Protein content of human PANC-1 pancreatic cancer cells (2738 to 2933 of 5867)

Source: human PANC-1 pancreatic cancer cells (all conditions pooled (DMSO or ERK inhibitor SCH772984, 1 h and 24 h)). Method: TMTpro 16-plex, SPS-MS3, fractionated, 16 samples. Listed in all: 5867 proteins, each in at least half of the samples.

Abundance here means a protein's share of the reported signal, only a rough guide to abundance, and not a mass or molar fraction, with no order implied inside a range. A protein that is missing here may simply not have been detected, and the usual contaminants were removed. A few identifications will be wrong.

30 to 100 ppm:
ABCC4; ACOX3; ACSS2; ADISSP; AGL; ANAPC5; ARFGAP2; ARFIP1; ARHGEF5; ASPSCR1; ATM; ATP2C1; ATR; AUP1; BIRC2; BOLA2.
C19orf53; CBLL1; CCPG1; CDC16; CHD8; CHM; CKAP2; CLIC5; CNPY3; COG3; COG4; COG5; COMMD3; COPS7A; COX15; CTBS.
CWC22; DDX55; DECR2; DLGAP5; DNAJB4; DNPH1; DVL2; ELP2; ENDOD1; ENY2; ERLEC1; ERVK3-1; EXOSC6; EXOSC8; FAHD2A/FAHD2B; FASTKD2.
FECH; FIP1L1; FKBP2; FN3K; GCC2; GCLM; GIT2; GMPR2; GNA11; GNL2; GOLM1; GPATCH8; HARS2; HDDC2; HTATIP2; IKBKG.
IPO8; IRF2BP2; IRGQ; KCMF1; KCNMA1; KIF22; KIF7; LARP7; LARS2; LEMD2; LEMD3; LGALS8; LRRC20; LSM4; LTBP2; LTV1.
LUC7L; LZIC; LZTFL1; MARCHF5; MCU; MIA2; MIDEAS; MIX23; MMUT; MOB4; MORF4L2; MRC2; MRPL2; MRPL3; MRPL41; MRPL58.
MRPS34; MSTO1; MT-ND5; MVD; MXRA7; NAA35; NCSTN; NDUFB5; NDUFB7; NME3; NME7; NOL8; NQO2; NSA2; NUF2; NUP35.
OSTC; PAM16; PDPR; PELO; PHF14; PHRF1; PIN1; PLAU; POGLUT2; POGZ; POLE; POLR2I; PPIL1; PPP1R7; PPP2CA; PPP2R5A.
PPP3CA; PPT1; PRCC; PRKCI; PSMG3; PTDSS2; PTER; PTGR2; RAB11B; RAB6B; RABGAP1L; RAPGEF1; RASAL2; RBM12B; RDH11; RDH14.
RETSAT; REXO4; RICTOR; RNF25; RPE; RPP40; RRAS; RTN3; SBF2; SCARB1; SCPEP1; SCYL1; SDE2; SELENOF; SEPHS1; SERF2.
SLC25A10; SLMAP; SMC6; SMG9; SMPD4; SRSF10; STK38; TAF7; TAX1BP3; TMEM263; TOR1B; TP53RK; TRAPPC12; TRIM23; TSEN34; TSFM.
TXLNG; UBL4A; UNG; UQCC2; VPS33B; VPS39; VPS51; VPS52; WASH3P/WASH2P/WASHC1; WASL; WIPF2; XPNPEP3; XPO4; XRCC1; ZC3HC1; ZCCHC9.
ZNF217; ZNF326; ZNF687; ZWILCH.